**GLN1 (Glutamine synthetase) in Saccharomyces cerevisiae**

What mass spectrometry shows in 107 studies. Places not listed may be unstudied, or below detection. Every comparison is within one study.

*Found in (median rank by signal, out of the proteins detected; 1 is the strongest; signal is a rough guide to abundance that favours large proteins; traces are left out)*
cultured cells: rank 260 of 2800 (94 studies, middle half 200 to 380)
colonies: rank 650 of 2500 (1 study)
meiotic cells: rank 840 of 2600 (1 study)

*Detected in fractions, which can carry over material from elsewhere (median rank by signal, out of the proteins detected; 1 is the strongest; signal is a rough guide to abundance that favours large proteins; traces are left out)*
cultured cells, soluble fraction: rank 210 of 2200 (4 studies, 190 to 370)
cultured cells, cytosol: rank 260 of 2600 (1 study)
cultured cells, heavy polysome fraction F5: rank 170 of 680 (1 study)
cultured cells, polysome fraction F3: rank 190 of 840 (1 study)
cultured cells, polysome fraction F2 (disomes): rank 220 of 920 (1 study)
cultured cells, polysome fraction F4: rank 200 of 810 (1 study)
cultured cells, nucleus: rank 420 of 3300 (1 study)
cultured cells, monosome fraction F1: rank 250 of 1000 (1 study)
cultured cells, mitochondria: rank 520 of 4100 (1 study)
cultured cells, 24,000 g pellet: rank 660 of 3400 (1 study)
cultured cells, vacuoles: rank 500 of 2000 (1 study)
cultured cells, chromatin: rank 800 of 4600 (1 study)
cultured cells, 12,000 g pellet: rank 720 of 3600 (1 study)
cultured cells, insoluble fraction: rank 670 of 3000 (2 studies, 540 to 800)
cultured cells, 1,000 g pellet: rank 840 of 3900 (1 study)
cultured cells, 3,000 g pellet: rank 920 of 3900 (1 study)
cultured cells, 6,000 g pellet: rank 1000 of 4000 (1 study)

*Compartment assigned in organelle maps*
cytosol: yeast cells

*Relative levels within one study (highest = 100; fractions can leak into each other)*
fractions of cultured cells: whole 100, crude membranes 21, carbonate-washed membranes 8, ER membranes, Rtn1 immunoisolation 7
fractions of cultured cells: 100 kDa filter retentate 100, 30 kDa filter retentate 45, 50 kDa filter retentate 23
fractions of cultured cells: cytosol 100, 3,000 g pellet 26, 1,000 g pellet 25, 12,000 g pellet 23, down to 78,000 g pellet 12

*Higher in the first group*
Saccharomyces cerevisiae chemostat cultures at dilution rate 0.2 per hour | nitrogen limitation (C/N 30) vs carbon limitation | 2.1× (n=2)
Saccharomyces cerevisiae chemostat cultures at dilution rate 0.2 per hour | nitrogen limitation (C/N 50) vs carbon limitation | 2.5× (n=2)
Saccharomyces cerevisiae chemostat cultures at dilution rate 0.2 per hour | nitrogen limitation (C/N 115) vs carbon limitation | 3.1× (n=2)
chromatin fraction of alpha-factor G1-arrested Saccharomyces cerevisiae cells | Zeocin vs untreated, in wild-type cells | 1.4× (n=3)
Saccharomyces cerevisiae cells | 42 °C for 60 min vs 25 °C, Hsf1-depleted Msn2/4-deleted cells | 1.8× (n=3)
Saccharomyces cerevisiae cells | 37 °C for 60 min vs 25 °C, Hsf1-depleted Msn2/4-deleted cells | 2× (n=3)
Saccharomyces cerevisiae cells | Hsf1 depletion with Msn2/Msn4 deletion vs wild type, at 37 °C for 60 min | 2× (n=3)
Saccharomyces cerevisiae anchor-away strain cells | Hsf1 depletion with Msn2/Msn4 deletion vs control strain, at 42 °C for 30 min | 1.5× (n=3)
Saccharomyces cerevisiae cells | UPF3 deletion vs wild type | 1.8× (n=4)
Saccharomyces cerevisiae cells grown on synthetic minimal glucose medium for 24 h | PMR1 deletion vs wild type | 2.3× (n=3)
clarified lysate of Saccharomyces cerevisiae BY4742 cells from log-phase culture | desiccated and rehydrated soluble fraction vs total lysate | 1.7× (n=3)

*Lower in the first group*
Saccharomyces cerevisiae P1 strain colonies grown 4 days on GMA medium | whi2 deletion vs wild type | 1.7× (n=3)
Saccharomyces cerevisiae P1 strain colonies grown 4 days on GMA medium | psr1 psr2 double deletion vs wild type | 1.7× (n=3)
wild-type Saccharomyces cerevisiae cells grown in SCD medium | tunicamycin (4 h) vs untreated | 2× (n=4)
wild-type Saccharomyces cerevisiae cells grown in SCD medium | tunicamycin (4 h) vs untreated, in rpn4 deletion cells | 1.7× (n=4)
BY4741 yeast cells | NatB catalytic subunit (naa20) knockout vs wild type, both in synthetic complete medium at 30 °C | 2.1× (n=4)
Saccharomyces cerevisiae BY4741 yeast cells | spe1 deletion vs wild type, both under 6 h nitrogen starvation | 1.5× (n=4)
Saccharomyces cerevisiae BY4741 cells grown in YPD | 41°C for 4 h vs 25°C, in wild-type | 2× (n=3)
Saccharomyces cerevisiae BY4741 cells grown in YPD | tif51A-3 eIF5A mutant vs wild-type, both at 25°C | 1.9× (n=3)
Saccharomyces cerevisiae cells | ethanol vs glucose as carbon source, wild type | 2.5× (n=4)

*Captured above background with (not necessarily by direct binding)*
anti-HA pull-downs from Saccharomyces cerevisiae cell lysates | HA-PUB1 mutant N pull-down vs background control pull-down | 2.4× (n=5)
anti-GFP pull-downs from phosphate-starved Saccharomyces cerevisiae cells | GFP-Atg11 pull-down vs GFP alone | 3.1× (n=4)
pull-downs from Saccharomyces cerevisiae cell lysates | microcystin-LR beads (rapamycin-treated cells) vs empty beads | 2.1× (n=3)
anti-GFP pull-downs from meiotic Saccharomyces cerevisiae SK1 cells arrested at metaphase I (Cdc20 depleted) 8 h in sporulation medium | Ama1-GFP pull-down in spo13Δ cells vs Esp1-GFP pull-down | 7.7× (n=3)

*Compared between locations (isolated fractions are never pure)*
high-speed sedimentation fractions of cross-linked lysate of Saccharomyces cerevisiae cells expressing Myc-tagged Tpk3 | pellet vs supernatant fraction, unstressed | 6.9× lower (n=3)
Saccharomyces cerevisiae cells expressing Elo3 bait grown in SCD complete medium | Elo3-isolated ER membranes vs whole cell lysate | 10× lower (n=3)
Saccharomyces cerevisiae cells expressing Rtn1 bait grown in SCD complete medium | Rtn1-isolated ER membranes vs whole cell lysate | 8.4× lower (n=3)

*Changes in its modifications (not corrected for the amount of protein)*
S287 phosphorylation (P32288): Saccharomyces cerevisiae cells grown in synthetic dextrose complete medium | rapamycin for 1 h vs untreated, in npr1 deletion cells | 2× higher (n=3)
S315 phosphorylation (P32288): Saccharomyces cerevisiae cells grown in synthetic dextrose complete medium | rim15 deletion vs wild type, both treated with rapamycin for 1 h | 5.2× lower (n=3)
S315 phosphorylation (P32288): Saccharomyces cerevisiae cells grown in synthetic dextrose complete medium | rapamycin for 1 h vs untreated, in npr1 deletion cells | 4× higher (n=3)
S315 phosphorylation (P32288): Saccharomyces cerevisiae BY4741 cells | starvation vs exponential growth | 4× lower (n=2)
S369 phosphorylation (P32288): Saccharomyces cerevisiae cells grown in synthetic dextrose complete medium | rapamycin for 1 h vs untreated, in npr1 deletion cells | 2.7× higher (n=3)